## LYPLAL1 – Lysophospholipase-like protein 1 in Homo sapiens (entries 1 to 229 of 687)

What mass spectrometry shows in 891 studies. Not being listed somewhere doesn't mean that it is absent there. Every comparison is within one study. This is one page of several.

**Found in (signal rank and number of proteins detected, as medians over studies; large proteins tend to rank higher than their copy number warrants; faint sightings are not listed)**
epithelium overlying fibroblastic foci	no. 49 of 2500 (1 study)
prostate cancer organoids	no. 600 of 7100 (1 study)
myotubes	no. 530 of 4800 (1 study)
blood	no. 500 of 3400 (1 study)
left ventricle	no. 640 of 5000 (5 studies, 520 to 840)
prostate tumor orthograft (Homo sapiens with Mus musculus)	no. 510 of 3000 (1 study)
cultured adipocytes	no. 780 of 6000 (1 study)
2-cell embryo	no. 780 of 6100 (1 study)
left atrium	no. 750 of 5300 (1 study)
LNCaP cells	no. 770 of 5000 (8 studies, middle half 740 to 890)
HCC1937 cells	no. 740 of 4100 (1 study)
imBMEP-A cells	no. 760 of 3500 (1 study)
germinal vesicle oocytes	no. 1000 of 6000 (1 study)
patient-derived glioblastoma cells	no. 850 of 4100 (1 study)
right atrium	no. 980 of 5200 (2 studies, 820 to 1100)
left ventricle myocardium	no. 720 of 2700 (2 studies, 630 to 820)
interventricular septum	no. 1000 of 5400 (1 study)
skin-derived mast cells	no. 890 of 4100 (1 study)
occipital artery	no. 910 of 4200 (1 study)
differentiated neurons	no. 810 of 3200 (1 study)
skin tumor	no. 1200 of 6500 (1 study)
alveoli	no. 560 of 1400 (1 study)
temporal artery	no. 990 of 4200 (1 study)
heart left ventricle	no. 1000 of 4300 (4 studies, 800 to 1200)
heart	no. 830 of 2800 (5 studies, 550 to 1500)
kidney	no. 900 of 3200 (7 studies, 580 to 1100)
right ventricle myocardium	no. 830 of 2600 (1 study)
H460 cells	no. 1300 of 6500 (1 study)
sperm	no. 1000 of 4000 (7 studies, 720 to 1600)
iPSC-derived dopaminergic neurons	no. 1600 of 8800 (1 study)
iPSC-derived midbrain dopaminergic neurons	no. 1400 of 6800 (2 studies, 1100 to 1700)
PSN1 cells	no. 1600 of 8900 (1 study)
bone marrow plasma cells	no. 1200 of 4900 (2 studies, 1100 to 1400)
adrenal gland	no. 1400 of 6300 (3 studies, 1300 to 2000)
chronic lymphocytic leukemia cells	no. 1100 of 3800 (3 studies, 790 to 1700)
GSC456 glioblastoma stem cells	no. 1500 of 7000 (1 study)
thyroid gland	no. 1200 of 4000 (3 studies, 820 to 1700)
NCI-H660 cells	no. 1800 of 9500 (1 study)
liver	no. 1300 of 4700 (19 studies, middle half 1100 to 1700)
kidney tubulointerstitium	no. 1500 of 6800 (1 study)
primary hepatocytes	no. 1400 of 5400 (2 studies, 1300 to 1400)
pericytes	no. 1500 of 6500 (1 study)
brainstem	no. 1200 of 4000 (1 study)
MDA-MB-415 cells	no. 1200 of 4000 (1 study)
MCF10A cells	no. 1500 of 6000 (8 studies, middle half 1300 to 2100)
bronchoalveolar lavage fluid	no. 1300 of 4600 (1 study)
skin organoid epidermis	no. 1600 of 7100 (1 study)
anterior lens capsule	no. 1400 of 5500 (1 study)
platelets	no. 1100 of 3500 (4 studies, 1000 to 1600)
adipocytes	no. 1200 of 3700 (2 studies, 1100 to 1200)
microglia	no. 1700 of 7200 (1 study)
kidney cortex	no. 1300 of 4600 (2 studies, 1200 to 1500)
THP-1 macrophages	no. 1400 of 4900 (7 studies, 920 to 3300)
trophectoderm-like cells	no. 1800 of 8600 (1 study)
hepatocyte spheroids	no. 1100 of 3200 (3 studies, 1000 to 1300)
kidney tubules	no. 1400 of 5000 (1 study)
CD4+ CAR-T cells	no. 1400 of 5100 (1 study)
hepatocytes	no. 1200 of 3500 (7 studies, 950 to 1600)
tubulointerstitium	no. 730 of 1300 (1 study)
semen	no. 870 of 1800 (1 study)
blood platelets	no. 1200 of 3200 (3 studies, 620 to 1700)
iPSC-derived retinal pigment epithelium	no. 1800 of 7600 (1 study)
lymphoma cell lines	no. 2000 of 9100 (1 study)
medulloblastoma tumor	no. 1900 of 8300 (1 study)
neuroepithelial stem cells	no. 1200 of 3200 (1 study)
soleus muscle	no. 1300 of 3600 (1 study)
endothelial colony forming cells	no. 2000 of 8300 (1 study)
Capan-2 cells	no. 1500 of 4900 (1 study)
exocrine pancreas	no. 1700 of 5800 (2 studies, 1500 to 1800)
K562 cells	no. 1700 of 6200 (20 studies, middle half 1500 to 2200)
choroid plexus organoids	no. 1700 of 6300 (1 study)
right atrial appendage	no. 1400 of 3900 (1 study)
cardiac organoids	no. 1600 of 5200 (2 studies, 1400 to 1800)
prostate	no. 1500 of 4700 (2 studies, 1300 to 1700)
QH cells	no. 1300 of 3500 (1 study)
osteoblasts	no. 1900 of 7100 (1 study)
left atrial appendage	no. 1000 of 2200 (1 study)
gingival fibroblasts (Homo sapiens with Human alphaherpesvirus 1)	no. 1600 of 5200 (1 study)
metastatic tumor	no. 1000 of 2100 (1 study)
pancreatic islets	no. 1600 of 4700 (3 studies, 1100 to 2400)
olfactory mucosa	no. 1300 of 3300 (1 study)
giant cell tumor of bone cells	no. 1900 of 7000 (1 study)
Merkel cell carcinoma xenograft tumor (Homo sapiens with Mus musculus)	no. 2400 of 11000 (1 study)
Panc-1 cells	no. 1800 of 6600 (5 studies, 980 to 2200)
myocardium	no. 1200 of 2800 (1 study)
Mast97 cells	no. 2100 of 8700 (1 study)
skeletal muscle fibers	no. 1100 of 2400 (3 studies, 1000 to 1600)
hepatocyte-like cells	no. 1300 of 3300 (1 study)
SaOS-2 cells	no. 1900 of 7000 (1 study)
OECM-1 cells	no. 1900 of 6700 (1 study)
pericytes (Homo sapiens with Human immunodeficiency virus 1 with Severe acute respiratory syndrome coronavirus 2)	no. 1900 of 6500 (1 study)
tear fluid	no. 1300 of 3100 (4 studies, 1200 to 1600)
oocytes	no. 1000 of 1900 (1 study)
differentiated neural progenitor cells	no. 1800 of 5900 (1 study)
HMy2.C1R cells	no. 2100 of 7700 (1 study)
KCNR cells	no. 2200 of 8700 (1 study)
type 1 skeletal muscle fibers	no. 1000 of 1900 (1 study)
monocytes (Homo sapiens with Zika virus)	no. 1300 of 2800 (1 study)
iPSC-derived astrocytes	no. 2000 of 6900 (3 studies, 1500 to 3000)
stem cell-derived cardiomyocyte aggregates	no. 1500 of 4000 (1 study)
Hep3B2.1-7 cells	no. 1900 of 6600 (1 study)
pancreatic duct-like organoids	no. 1700 of 5200 (2 studies, 1400 to 2000)
thoracic aorta	no. 2000 of 6800 (1 study)
cerebral cortex	no. 1800 of 5500 (5 studies, 1400 to 2600)
nasal secretions	no. 900 of 1400 (1 study)
breast tumor	no. 1600 of 4400 (4 studies, 1200 to 2000)
hematopoietic stem cells	no. 1400 of 3500 (1 study)
subcutaneous adipose tissue	no. 1700 of 4800 (2 studies, 1000 to 2400)
olfactory bulb	no. 1400 of 3000 (2 studies, 1300 to 1400)
LS180 cells	no. 2600 of 11000 (1 study)
pericytes (Homo sapiens with Severe acute respiratory syndrome coronavirus 2)	no. 2000 of 6500 (1 study)
blood serum	no. 900 of 1300 (1 study)
HPAF-II cells	no. 1500 of 3400 (2 studies, 750 to 2200)
T-ALL cells	no. 2200 of 7500 (1 study)
PC-3 cells	no. 1900 of 5800 (10 studies, middle half 1800 to 2300)
cortical organoids	no. 1800 of 4900 (4 studies, 1700 to 2700)
middle temporal gyrus	no. 1400 of 3200 (1 study)
RERF-LC-KJ cells	no. 1400 of 3300 (1 study)
cultured cancer cells	no. 2300 of 8300 (1 study)
Calu-3 cells (Homo sapiens with Severe acute respiratory syndrome coronavirus 2)	no. 2200 of 7400 (4 studies, 1300 to 3700)
naive T cells	no. 1900 of 5400 (1 study)
OKF6/TERT1 cells	no. 1600 of 4100 (1 study)
MAST109 cells	no. 2400 of 8700 (1 study)
DLD-1 cells	no. 1700 of 4200 (8 studies, middle half 1500 to 1900)
liver metastasis	no. 2100 of 7000 (1 study)
epidermis	no. 1300 of 2400 (2 studies, 1200 to 1300)
pancreas	no. 1700 of 4500 (5 studies, 1300 to 2500)
brain	no. 1800 of 4900 (4 studies, 1400 to 2400)
osteosarcoma cells	no. 2200 of 7100 (1 study)
transplanted colon organoids	no. 1800 of 4700 (1 study)
medulla oblongata	no. 1400 of 2900 (1 study)
22Rv1 cells	no. 1900 of 5600 (6 studies, 1600 to 2900)
white matter	no. 1600 of 3600 (3 studies, 1000 to 2800)
pancreatic tumor	no. 2400 of 8200 (2 studies, 1800 to 2900)
liver spheroids	no. 2000 of 5900 (1 study)
DAOY cells	no. 2000 of 5900 (2 studies, 1300 to 2700)
A549 cells (Homo sapiens with Influenza B virus)	no. 1900 of 5300 (1 study)
UPMD2 cells	no. 1500 of 3200 (1 study)
frontal cortex	no. 1700 of 3900 (4 studies, 1400 to 1800)
blood outgrowth endothelial cells	no. 2400 of 8300 (1 study)
iPSC-derived astrocytes (Homo sapiens with JC polyomavirus)	no. 2300 of 7600 (1 study)
skeletal muscle	no. 1500 of 3100 (8 studies, middle half 1300 to 1700)
A549 cells (Homo sapiens with Influenza A virus)	no. 2200 of 7100 (4 studies, 1900 to 2600)
limbal epithelial stem cells	no. 1700 of 4100 (1 study)
pancreatic cancer cells	no. 2200 of 7000 (2 studies, 2100 to 2400)
exocrine pancreas parenchyma	no. 1300 of 2500 (1 study)
sensorimotor cortex	no. 1500 of 3200 (1 study)
substantia nigra	no. 1900 of 5000 (2 studies, 1700 to 2100)
bronchial epithelial cells (Homo sapiens with Severe acute respiratory syndrome-related coronavirus)	no. 2000 of 5400 (1 study)
Flp-In T-REx 293 cells	no. 2500 of 8300 (1 study)
WM239A cells	no. 2300 of 7200 (1 study)
OPM-2 cells	no. 2400 of 8100 (1 study)
breast	no. 2100 of 5900 (3 studies, 1400 to 2400)
VCaP cells	no. 2100 of 6300 (2 studies, 2000 to 2300)
DU145 cells	no. 2100 of 6200 (2 studies, 2100 to 2200)
placenta barrier model	no. 2300 of 7000 (1 study)
CD4+CCR6+ T cells	no. 1900 of 5000 (1 study)
nasal mucosa	no. 1700 of 4000 (1 study)
colorectal adenoma	no. 2000 of 5200 (2 studies, 1500 to 2500)
type 2 skeletal muscle fibers	no. 1200 of 1900 (1 study)
peripheral blood mononuclear cells	no. 2200 of 6100 (4 studies, 1900 to 2400)
memory T cells	no. 2100 of 5500 (1 study)
A375 cells	no. 2200 of 6000 (11 studies, middle half 1800 to 2700)
SNU-423 cells	no. 2300 of 6600 (1 study)
leukemic stem/progenitor cells	no. 2500 of 7800 (1 study)
EA.hy926 cells	no. 2500 of 7900 (2 studies, 2400 to 2600)
mobilized peripheral blood CD34+ cells	no. 2600 of 8300 (1 study)
glioblastoma tumor	no. 1600 of 3100 (1 study)
kidney endothelial cells	no. 2600 of 8500 (1 study)
bone marrow mesenchymal stem cells	no. 2100 of 5500 (2 studies, 1900 to 2300)
HCCLM3 cells	no. 2200 of 5800 (1 study)
Panc 10.05 cells	no. 2100 of 5500 (1 study)
colon goblet cells	no. 2300 of 6800 (1 study)
SK-N-BE(2) cells	no. 2300 of 6600 (2 studies, 1500 to 3200)
blastocyst	no. 2200 of 5800 (1 study)
MFM223 and MDA-MB-231 cells	no. 2400 of 6900 (1 study)
induced neurons	no. 2500 of 7600 (3 studies, 2200 to 2700)
jejunal enterocytes	no. 2200 of 6200 (1 study)
peripheral blood leukocytes	no. 1800 of 4100 (1 study)
LS174T cells	no. 2200 of 6000 (1 study)
cardiac endothelial cells	no. 2600 of 8400 (1 study)
paraganglioma	no. 1700 of 3500 (1 study)
articular chondrocytes	no. 2400 of 7200 (1 study)
iPSC-derived midbrain progenitor cells	no. 2300 of 6700 (1 study)
epidermis of skin equivalent	no. 1700 of 3700 (1 study)
melanoma	no. 2500 of 7300 (3 studies, 850 to 2600)
ABC-1 cells	no. 1700 of 3300 (1 study)
HUVEC	no. 2300 of 6500 (5 studies, 1800 to 3700)
BE(2)-C cells	no. 2500 of 7400 (1 study)
AGS cells	no. 2100 of 5300 (3 studies, 2000 to 2200)
coronary artery smooth muscle cells	no. 1800 of 4000 (1 study)
brain organoids (Homo sapiens with Oropouche virus)	no. 2100 of 5200 (1 study)
synovial membrane	no. 2400 of 7000 (1 study)
iPSC-derived microglia	no. 2100 of 5000 (2 studies, 2000 to 2200)
HCT116 cells	no. 2200 of 5900 (26 studies, middle half 1800 to 2700)
TT cells	no. 2600 of 8100 (1 study)
dentate gyrus	no. 2000 of 4900 (1 study)
lung endothelial cells	no. 2700 of 8500 (1 study)
HepaRG cells	no. 1400 of 2400 (1 study)
colon organoids	no. 2200 of 5400 (2 studies, 2000 to 2300)
T47D cells	no. 1900 of 4300 (8 studies, middle half 1700 to 2500)
Flp-In 293 cells	no. 2600 of 7700 (1 study)
midbrain organoids	no. 2300 of 6300 (1 study)
occipital cortex	no. 1800 of 3800 (1 study)
neurons	no. 2300 of 5800 (1 study)
double-positive cells	no. 2300 of 5800 (1 study)
peripheral blood leukemia cells	no. 2200 of 5600 (3 studies, 2100 to 2700)
Calu-3 cells	no. 2600 of 7400 (2 studies, 1400 to 3800)
HEK293T cells	no. 2300 of 5700 (32 studies, middle half 1800 to 2900)
mammary epithelial and breast cancer cell lines	no. 2000 of 4300 (1 study)
monocyte-derived macrophages	no. 2300 of 5700 (6 studies, 1900 to 3400)
Jurkat cells	no. 2400 of 6500 (13 studies, middle half 1700 to 2800)
lung	no. 2300 of 5800 (5 studies, 1700 to 2600)
umbilical vein endothelial cells	no. 2300 of 5600 (4 studies, 1700 to 3100)
CD8+ CAR-T cells	no. 2400 of 6400 (1 study)
ES-2 cells	no. 2100 of 4800 (1 study)
skin fibroblasts	no. 2600 of 7300 (2 studies, 1900 to 3300)
urothelial cells (Homo sapiens with BK polyomavirus)	no. 2600 of 7500 (1 study)
kidney tubular epithelial cells	no. 2900 of 9200 (1 study)
LP-1 cells	no. 2800 of 8100 (1 study)
cerebral organoids	no. 2500 of 6500 (6 studies, 1300 to 4600)
MD55A3 cells	no. 2700 of 7700 (1 study)
cerebellum	no. 1900 of 3700 (4 studies, 1400 to 2200)
H1944 cells	no. 1600 of 2700 (1 study)
liver sinusoidal endothelial cells	no. 2500 of 6800 (1 study)
MEG-01 cells	no. 2600 of 7300 (2 studies, 2100 to 3100)
craniopharyngioma	no. 1900 of 3600 (1 study)
thyroid	no. 1500 of 2200 (1 study)
jejunal mucosa	no. 2500 of 6400 (1 study)